== hCG_1640809, HCG1640809, isoform CRA_b, Homo sapiens ==

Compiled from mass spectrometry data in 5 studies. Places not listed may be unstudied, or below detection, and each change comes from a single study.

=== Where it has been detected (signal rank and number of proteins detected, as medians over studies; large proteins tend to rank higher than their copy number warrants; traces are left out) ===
- craniopharyngioma; rank 2000 of 5300 (1 study)
- coronary artery smooth muscle cells; rank 2100 of 3600 (2 studies, 2000 to 2200)

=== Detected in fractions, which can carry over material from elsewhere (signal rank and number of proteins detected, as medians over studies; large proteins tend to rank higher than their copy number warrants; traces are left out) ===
- RPE-1 cells, cell-derived extracellular matrix; rank 360 of 1200 (1 study)

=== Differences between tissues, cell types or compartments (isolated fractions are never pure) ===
- blood vessels vs alveoli [laser-microdissected formalin-fixed paraffin-embedded lung sections from people with idiopathic pulmonary fibrosis]: 2.3x higher (n=3)